== pfkpa ATP-dependent 6-phosphofructokinase in Danio rerio ==

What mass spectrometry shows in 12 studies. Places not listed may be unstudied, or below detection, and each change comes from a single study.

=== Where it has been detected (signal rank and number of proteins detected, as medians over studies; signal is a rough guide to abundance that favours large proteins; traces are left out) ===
  ventricle [no. 150 of 5000 (1 study)]
  atrium [no. 170 of 5300 (1 study)]
  PAC2 cells [no. 390 of 6400 (1 study)]
  telencephalon [no. 200 of 700 (1 study)]
  larva [no. 580 of 6000 (1 study)]
  medulla oblongata [no. 240 of 580 (1 study)]
  tectum and habenula [no. 280 of 720 (1 study)]
  heart [no. 390 of 1200 (1 study)]
  eye [no. 510 of 1700 (2 studies, 320 to 710)]
  sperm [no. 950 of 4700 (1 study)]
  larval trunk [no. 2000 of 5700 (1 study)]
  embryo [no. 2400 of 7700 (1 study)]

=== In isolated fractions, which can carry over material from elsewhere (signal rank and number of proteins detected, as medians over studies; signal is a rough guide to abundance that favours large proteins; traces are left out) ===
  retina photoreceptors, outer segments [no. 98 of 1000 (1 study)]
  brain, myelin [no. 120 of 480 (1 study)]
  lens, cortex [no. 380 of 1600 (1 study)]

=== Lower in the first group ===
  day 28 (late stationary phase) vs day 4 (early exponential phase) [zebrafish PAC2 embryonic cell line cultured cells]: 1.7x (n=3)